Proteome of a three-dimensional human colon tissue model infected with Entamoeba histolytica (1 to 205 of 1235)

A three-dimensional model of human colon tissue was infected with trophozoites of Entamoeba histolytica strain HM-1:IMSS. The parasite causes amebiasis by colonizing and invading the colon wall. The sample contains both human and parasite material, so the list mixes host proteins with amebic proteins.

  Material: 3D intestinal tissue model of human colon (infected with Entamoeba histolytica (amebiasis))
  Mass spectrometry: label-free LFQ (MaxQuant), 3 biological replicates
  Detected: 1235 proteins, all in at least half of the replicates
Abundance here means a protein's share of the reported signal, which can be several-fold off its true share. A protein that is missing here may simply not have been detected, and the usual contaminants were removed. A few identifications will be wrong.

rank,gene,protein,organism,amount (ppm),seen in
1,ACTG1,"Actin, cytoplasmic 2",Homo sapiens,85000,3/3
2,KRT8,"Keratin, type II cytoskeletal 8",Homo sapiens,33000,3/3
3,GAPDH,Glyceraldehyde-3-phosphate dehydrogenase,Homo sapiens,32000,3/3
4,PGK1,Phosphoglycerate kinase 1,Homo sapiens,29000,3/3
5,CKB,Creatine kinase B-type,Homo sapiens,25000,3/3
6,LDHA,L-lactate dehydrogenase A chain,Homo sapiens,24000,3/3
7,KRT18,"Keratin, type I cytoskeletal 18",Homo sapiens,23000,3/3
8,ALDOA,Fructose-bisphosphate aldolase A,Homo sapiens,21000,3/3
9,TPI1,Triosephosphate isomerase,Homo sapiens,21000,3/3
10,ENO1,Alpha-enolase,Homo sapiens,18000,3/3
11,PKM,Pyruvate kinase PKM,Homo sapiens,18000,3/3
12,CL6EHI_107290,Actin,Entamoeba histolytica,15000,3/3
13,KRT19,"Keratin, type I cytoskeletal 19",Homo sapiens,15000,3/3
14,LGALS3,Galectin-3,Homo sapiens,12000,3/3
15,TUBB4B/TUBB4A,Tubulin beta-4B chain,Homo sapiens,11000,3/3
16,EHI_011210,Elongation factor 1-alpha,Entamoeba histolytica,10000,3/3
17,TUBA1B,Tubulin alpha-1B chain,Homo sapiens,10000,3/3
18,PPIA,Peptidyl-prolyl cis-trans isomerase A,Homo sapiens,8900,3/3
19,GSTP1,Glutathione S-transferase P,Homo sapiens,8900,3/3
20,VIL1,Villin-1,Homo sapiens,8800,3/3
21,PPDK,"Pyruvate, phosphate dikinase",Entamoeba histolytica,8500,3/3
22,ACTC1/ACTG2/ACTA1/…,"Actin, alpha cardiac muscle 1",Homo sapiens,8400,3/3
23,CFL1,Cofilin-1,Homo sapiens,8000,3/3
24,EZR,Ezrin,Homo sapiens,7900,3/3
25,CL6EHI_150490,Aldehyde-alcohol dehydrogenase,Entamoeba histolytica,7700,3/3
26,MUC5AC,Mucin-5AC,Homo sapiens,7700,3/3
27,ANXA2/ANXA2P2,Annexin A2,Homo sapiens,7600,3/3
28,ACTN4,Alpha-actinin-4,Homo sapiens,6900,3/3
29,LDHB,L-lactate dehydrogenase B chain,Homo sapiens,6300,3/3
30,H4C1,Histone H4,Homo sapiens,6200,3/3
31,FABP1,"Fatty acid-binding protein, liver",Homo sapiens,6000,3/3
32,EEF1A1P5/EEF1A1,Putative elongation factor 1-alpha-like 3,Homo sapiens,5900,3/3
33,HSPA8,Heat shock cognate 71 kDa protein,Homo sapiens,5900,3/3
34,DPP4,Dipeptidyl peptidase 4,Homo sapiens,5700,3/3
35,ENO,Enolase 1,Entamoeba histolytica,5400,3/3
36,GPI,Glucose-6-phosphate isomerase,Homo sapiens,5200,3/3
37,HSP90AB1,Heat shock protein HSP 90-beta,Homo sapiens,5100,3/3
38,CL6EHI_008200,Glyceraldehyde-3-phosphate dehydrogenase,Entamoeba histolytica,5100,3/3
39,YWHAZ,14-3-3 protein zeta/delta,Homo sapiens,5000,3/3
40,EHI_176140,Profilin-1,Entamoeba histolytica,4700,3/3
41,CTSB,Cathepsin B,Homo sapiens,4600,3/3
42,AGT,Angiotensinogen,Homo sapiens,4200,3/3
43,CLIC1,Chloride intracellular channel protein 1,Homo sapiens,4000,3/3
44,HSPA1B/HSPA1A,Heat shock 70 kDa protein 1B,Homo sapiens,3800,3/3
45,H3C15,Histone H3.2,Homo sapiens,3800,3/3
46,CL6EHI_051060,Pyruvate ferredoxin oxidoreductase,Entamoeba histolytica,3700,3/3
47,H2BC21,Histone H2B type 2-E,Homo sapiens,3700,3/3
48,EEF2,Elongation factor 2,Homo sapiens,3600,3/3
49,PRDX1,Peroxiredoxin-1,Homo sapiens,3600,3/3
50,ADH3,NADP-dependent alcohol dehydrogenase 3,Entamoeba histolytica,3500,3/3
51,PGAM1,Phosphoglycerate mutase 1,Homo sapiens,3500,3/3
52,HSPD1,"60 kDa heat shock protein, mitochondrial",Homo sapiens,3500,3/3
53,MEP1A,Meprin A subunit alpha,Homo sapiens,3400,3/3
54,SUSD2,Sushi domain-containing protein 2,Homo sapiens,3400,3/3
55,H2AC20/H2AC18,Histone H2A type 2-C,Homo sapiens,3300,3/3
56,HNRNPA2B1,Heterogeneous nuclear ribonucleoproteins A2/B1,Homo sapiens,3300,3/3
57,MAP2K1,Dual specificity mitogen-activated protein kinase kinase 1,Homo sapiens,3200,3/3
58,CDHR5,Cadherin-related family member 5,Homo sapiens,3200,3/3
59,FCGBP,IgGFc-binding protein,Homo sapiens,3100,3/3
60,S100A6,Protein S100-A6,Homo sapiens,3100,3/3
61,CAP1,Adenylyl cyclase-associated protein 1,Homo sapiens,3100,3/3
62,YWHAE,14-3-3 protein epsilon,Homo sapiens,3000,3/3
63,CL6EHI_125950,Alcohol dehydrogenase putative,Entamoeba histolytica,3000,3/3
64,HNRNPA1/HNRNPA1L2,Heterogeneous nuclear ribonucleoprotein A1,Homo sapiens,3000,3/3
65,TKT,Transketolase,Homo sapiens,2900,3/3
66,PRDX6,Peroxiredoxin-6,Homo sapiens,2900,3/3
67,NHERF1,Na(+)/H(+) exchange regulatory cofactor NHE-RF1,Homo sapiens,2700,3/3
68,HSPA5,Endoplasmic reticulum chaperone BiP,Homo sapiens,2700,3/3
69,CL6EHI_188180,Phosphoglycerate kinase,Entamoeba histolytica,2600,3/3
70,CL6EHI_001420,Putative peroxiredoxin,Entamoeba histolytica,2500,3/3
71,CL6EHI_098570,Fructose 1 6-bisphosphate aldolase putative,Entamoeba histolytica,2400,3/3
72,CL6EHI_178960,"Acetyl-CoA synthetase, putative",Entamoeba histolytica,2300,3/3
73,SPTBN1,"Spectrin beta chain, non-erythrocytic 1",Homo sapiens,2300,3/3
74,CEACAM1,Cell adhesion molecule CEACAM1,Homo sapiens,2300,3/3
75,MUC13,Mucin-13,Homo sapiens,2300,3/3
76,ALPI,Intestinal-type alkaline phosphatase,Homo sapiens,2200,3/3
77,ABCB1,ATP-dependent translocase ABCB1,Homo sapiens,2200,3/3
78,YWHAB,14-3-3 protein beta/alpha,Homo sapiens,2200,3/3
79,P4HB,Protein disulfide-isomerase,Homo sapiens,2200,3/3
80,PDIA3,Protein disulfide-isomerase A3,Homo sapiens,2200,3/3
81,ANXA4,Annexin A4,Homo sapiens,2100,3/3
82,FASN,Fatty acid synthase,Homo sapiens,2100,3/3
83,CL6EHI_096710,"Type A flavoprotein, putative",Entamoeba histolytica,2100,3/3
84,HSP90AA1,Heat shock protein HSP 90-alpha,Homo sapiens,2100,3/3
85,CL6EHI_189490,Elongation factor 2,Entamoeba histolytica,2100,3/3
86,NDRG1,Protein NDRG1,Homo sapiens,2100,3/3
87,CLTC,Clathrin heavy chain 1,Homo sapiens,2100,3/3
88,NPM1,Nucleophosmin,Homo sapiens,2100,3/3
89,TXN,Thioredoxin,Homo sapiens,2100,3/3
90,SPTAN1,"Spectrin alpha chain, non-erythrocytic 1",Homo sapiens,2000,3/3
91,SLC2A3/SLC2A14,"Solute carrier family 2, facilitated glucose transporter member 3",Homo sapiens,2000,3/3
92,TMSB10,Thymosin beta-10,Homo sapiens,1900,3/3
93,PEPCK2/PEPCK3,PPi-type phosphoenolpyruvate carboxykinase 2,Entamoeba histolytica,1800,3/3
94,TMSB4X,Thymosin beta-4,Homo sapiens,1800,3/3
95,ERO1A,ERO1-like protein alpha,Homo sapiens,1800,3/3
96,NME2/NME2P1,Nucleoside diphosphate kinase B,Homo sapiens,1800,3/3
97,B2M,Beta-2-microglobulin,Homo sapiens,1700,3/3
98,WDR1,WD repeat-containing protein 1,Homo sapiens,1700,3/3
99,HMGB1,High mobility group protein B1,Homo sapiens,1700,3/3
100,PFN1,Profilin-1,Homo sapiens,1700,3/3
101,PRSS8,Prostasin,Homo sapiens,1700,3/3
102,VCP,Transitional endoplasmic reticulum ATPase,Homo sapiens,1700,3/3
103,CST3,Cystatin-C,Homo sapiens,1600,3/3
104,MIF,Macrophage migration inhibitory factor,Homo sapiens,1600,3/3
105,CL6EHI_044970,Malic enzyme,Entamoeba histolytica,1600,3/3
106,hgl1,Galactose/N-acetyl-D-galactosamine lectin heavy subunit 1,Entamoeba histolytica,1600,3/3
107,AHCY,Adenosylhomocysteinase,Homo sapiens,1600,3/3
108,LIMA1,LIM domain and actin-binding protein 1,Homo sapiens,1600,3/3
109,FLNB,Filamin-B,Homo sapiens,1600,3/3
110,AGR2,Anterior gradient protein 2 homolog,Homo sapiens,1600,3/3
111,TUBB,Tubulin beta chain,Homo sapiens,1500,3/3
112,TPI,Triosephosphate isomerase,Entamoeba histolytica,1500,3/3
113,ALDOB,Fructose-bisphosphate aldolase B,Homo sapiens,1500,3/3
114,RAN,GTP-binding nuclear protein Ran,Homo sapiens,1500,3/3
115,PRDX2,Peroxiredoxin-2,Homo sapiens,1400,3/3
116,LGALS3BP,Galectin-3-binding protein,Homo sapiens,1400,3/3
117,YWHAG,14-3-3 protein gamma,Homo sapiens,1400,3/3
118,UBA1,Ubiquitin-like modifier-activating enzyme 1,Homo sapiens,1400,3/3
119,ADH1,NADP-dependent isopropanol dehydrogenase,Entamoeba histolytica,1400,3/3
120,ALDH18A1,Delta-1-pyrroline-5-carboxylate synthase,Homo sapiens,1400,3/3
121,MDH2,"Malate dehydrogenase, mitochondrial",Homo sapiens,1300,3/3
122,STAM/STAM2,Signal transducing adapter molecule 1,Homo sapiens,1300,2/3
123,FN1,Fibronectin,Homo sapiens,1300,3/3
124,EHI_159480,Pore-forming peptide amoebapore A,Entamoeba histolytica,1300,3/3
125,GDI2,Rab GDP dissociation inhibitor beta,Homo sapiens,1300,3/3
126,IDH1,Isocitrate dehydrogenase [NADP] cytoplasmic,Homo sapiens,1200,3/3
127,CL6EHI_165350,Malate dehydrogenase putative,Entamoeba histolytica,1200,3/3
128,LMNA,Prelamin-A/C,Homo sapiens,1200,3/3
129,APOE,Apolipoprotein E,Homo sapiens,1200,3/3
130,NCL,Nucleolin,Homo sapiens,1200,3/3
131,COL6A1,Collagen alpha-1(VI) chain,Homo sapiens,1200,3/3
132,HSP90B1,Endoplasmin,Homo sapiens,1200,3/3
133,GSN,Gelsolin,Homo sapiens,1200,3/3
134,CTSD,Cathepsin D,Homo sapiens,1200,3/3
135,EEF1G,Elongation factor 1-gamma,Homo sapiens,1200,3/3
136,CL6EHI_042170,Aminoacyl-histidine dipeptidase putative,Entamoeba histolytica,1100,3/3
137,TAGLN2,Transgelin-2,Homo sapiens,1100,3/3
138,DSP,Desmoplakin,Homo sapiens,1100,3/3
139,RPS27A/UBB/UBC,Ubiquitin-ribosomal protein eS31 fusion protein,Homo sapiens,1100,3/3
140,RPL11,Large ribosomal subunit protein uL5,Homo sapiens,1100,3/3
141,CDH17,Cadherin-17,Homo sapiens,1100,3/3
142,EPS8L2,Epidermal growth factor receptor kinase substrate 8-like protein 2,Homo sapiens,1100,3/3
143,TPM4,Tropomyosin alpha-4 chain,Homo sapiens,1100,3/3
144,PDIA6,Protein disulfide-isomerase A6,Homo sapiens,1100,3/3
145,CL6EHI_136170,Cleavage and polyadenylation specificity factor 73,Entamoeba histolytica,1000,3/3
146,GNB1,Guanine nucleotide-binding protein G(I)/G(S)/G(T) subunit beta-1,Homo sapiens,1000,3/3
147,UGP2,UTP--glucose-1-phosphate uridylyltransferase,Homo sapiens,1000,3/3
148,KPNB1,Importin subunit beta-1,Homo sapiens,1000,3/3
149,HNRNPK,Heterogeneous nuclear ribonucleoprotein K,Homo sapiens,1000,3/3
150,CALR,Calreticulin,Homo sapiens,1000,3/3
151,SOD1,Superoxide dismutase [Cu-Zn],Homo sapiens,1000,3/3
152,S100A10,Protein S100-A10,Homo sapiens,1000,3/3
153,SFN,14-3-3 protein sigma,Homo sapiens,1000,3/3
154,VIM,Vimentin,Homo sapiens,1000,3/3
155,TALDO1,Transaldolase,Homo sapiens,990,3/3
156,GNS,N-acetylglucosamine-6-sulfatase,Homo sapiens,990,3/3
157,HSPE1,"10 kDa heat shock protein, mitochondrial",Homo sapiens,980,3/3
158,VNN1,Pantetheinase,Homo sapiens,970,3/3
159,TLN1,Talin-1,Homo sapiens,970,3/3
160,CL6EHI_052400,Elongation factor 1-alpha,Entamoeba histolytica,940,3/3
161,FLNA,Filamin-A,Homo sapiens,940,3/3
162,COMT,Catechol O-methyltransferase,Homo sapiens,940,3/3
163,igl1,Gal galnac lectin subunit igl1,Entamoeba histolytica,930,3/3
164,SLC2A5,"Solute carrier family 2, facilitated glucose transporter member 5",Homo sapiens,930,3/3
165,MELTF,Melanotransferrin,Homo sapiens,920,3/3
166,PLEC,Plectin,Homo sapiens,920,3/3
167,HNRNPC,Heterogeneous nuclear ribonucleoproteins C1/C2,Homo sapiens,920,3/3
168,CD59,CD59 glycoprotein,Homo sapiens,900,3/3
169,EHI_168340,Coactosin,Entamoeba histolytica,890,3/3
170,EFNA1,Ephrin-A1,Homo sapiens,890,3/3
171,ACTO,Actophorin,Entamoeba histolytica,880,3/3
172,GSTA1/GSTA2,Glutathione S-transferase A1,Homo sapiens,870,3/3
173,PPA1,Inorganic pyrophosphatase,Homo sapiens,860,3/3
174,MYL6,Myosin light polypeptide 6,Homo sapiens,850,3/3
175,CL6EHI_110180,Myosin heavy chain,Entamoeba histolytica,830,3/3
176,AHNAK,Neuroblast differentiation-associated protein AHNAK,Homo sapiens,830,3/3
177,MYO7B,Unconventional myosin-VIIb,Homo sapiens,810,3/3
178,VCL,Vinculin,Homo sapiens,810,3/3
179,SERPINB1,Leukocyte elastase inhibitor,Homo sapiens,780,3/3
180,ATIC,Bifunctional purine biosynthesis protein ATIC,Homo sapiens,780,3/3
181,APOD,Apolipoprotein D,Homo sapiens,770,3/3
182,CL6EHI_052860,Heat shock protein 70 putative,Entamoeba histolytica,770,3/3
183,ACY1,Aminoacylase-1,Homo sapiens,760,3/3
184,RAC1/RAC3,Ras-related C3 botulinum toxin substrate 1,Homo sapiens,740,3/3
185,SERPINB6,Serpin B6,Homo sapiens,740,3/3
186,PSAP,Prosaposin,Homo sapiens,730,3/3
187,AZU1,Azurocidin,Homo sapiens,730,3/3
188,ARF1/ARF3,ADP-ribosylation factor 1,Homo sapiens,730,3/3
189,RDX,Radixin,Homo sapiens,720,3/3
190,EIF4A1,Eukaryotic initiation factor 4A-I,Homo sapiens,720,3/3
191,ATP1A1,Sodium/potassium-transporting ATPase subunit alpha-1,Homo sapiens,720,3/3
192,DPYSL2,Dihydropyrimidinase-related protein 2,Homo sapiens,710,3/3
193,PEBP1,Phosphatidylethanolamine-binding protein 1,Homo sapiens,710,3/3
194,PYGL,"Glycogen phosphorylase, liver form",Homo sapiens,700,3/3
195,MDH1,"Malate dehydrogenase, cytoplasmic",Homo sapiens,700,3/3
196,S100A11,Protein S100-A11,Homo sapiens,690,3/3
197,CL6EHI_104630,Filamin 2 putative,Entamoeba histolytica,690,3/3
198,HINT1,Adenosine 5'-monophosphoramidase HINT1,Homo sapiens,690,3/3
199,COPA,Coatomer subunit alpha,Homo sapiens,680,3/3
200,ALDH1A1,Aldehyde dehydrogenase 1A1,Homo sapiens,680,3/3
201,HNRNPU,Heterogeneous nuclear ribonucleoprotein U,Homo sapiens,670,3/3
202,APLP2,Amyloid beta precursor like protein 2,Homo sapiens,660,3/3
203,CHMP4B,Charged multivesicular body protein 4b,Homo sapiens,660,3/3
204,SODB,Superoxide dismutase [Fe],Entamoeba histolytica,660,3/3
205,CL6EHI_050940,"2,3-bisphosphoglycerate-independent phosphoglycerate mutase putative",Entamoeba histolytica,660,3/3

Most top-ranked proteins are human epithelial and glycolytic proteins, but several abundant amebic proteins appear among them. These include actin, elongation factor 1-alpha, pyruvate phosphate dikinase, aldehyde-alcohol dehydrogenase, profilin and pyruvate ferredoxin oxidoreductase. Pyruvate ferredoxin oxidoreductase and aldehyde-alcohol dehydrogenase are hallmarks of the parasite's anaerobic fermentative metabolism, which lacks human-type mitochondria.